Title: lec-3 (32 kDa beta-galactoside-binding lectin lec-3) in Caenorhabditis elegans

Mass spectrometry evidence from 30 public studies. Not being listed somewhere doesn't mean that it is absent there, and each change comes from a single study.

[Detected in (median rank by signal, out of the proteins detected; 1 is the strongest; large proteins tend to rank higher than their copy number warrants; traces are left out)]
* whole body — rank 450 of 5100 (8 studies, middle half 340 to 540)
* whole animal — rank 500 of 4700 (4 studies, 430 to 1300)
* whole organism — rank 490 of 3800 (7 studies, 110 to 1100)
* L4 larva — rank 500 of 3800 (2 studies, 400 to 590)
* young adult — rank 580 of 4900 (3 studies, 320 to 2000)
* dauer larva — rank 660 of 3100 (1 study)
* adult worm — rank 550 of 2100 (1 study)
* larva — rank 1000 of 3300 (1 study)
* gravid adult — rank 1200 of 3400 (1 study)
* whole worm — rank 810 of 1400 (1 study)
* gonad — rank 1300 of 2500 (1 study)

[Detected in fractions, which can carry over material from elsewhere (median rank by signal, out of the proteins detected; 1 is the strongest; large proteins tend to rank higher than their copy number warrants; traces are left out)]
* L4 larva, mitochondria — rank 420 of 5900 (1 study)
* whole-animal lysate, insoluble fraction — rank 320 of 2700 (1 study)
* whole animal, insoluble fraction — rank 440 of 3900 (1 study)
* whole animal, polysomes — rank 490 of 2900 (1 study)
* whole-animal lysate, soluble fraction — rank 900 of 4000 (1 study)

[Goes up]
* GCN1 mutant vs wild type, young [polysome fraction of Caenorhabditis elegans]: 1.6-fold (n=3)

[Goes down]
* added Sip1 vs no added chaperone [insoluble fraction of lysate from non-synchronized hsp-17 deletion Caenorhabditis elegans heated at 37 °C]: 2.3-fold (n=4)
* day 5 vs day 1 of adulthood, wild type [whole adult C. elegans worms]: 1.7-fold (n=4)

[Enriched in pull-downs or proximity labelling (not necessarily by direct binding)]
* ATG-18::GFP pull-down in wild-type vs N2 without GFP [anti-GFP pull-downs from adult Caenorhabditis elegans]: quantified only in ATG-18 wild-type (n=3)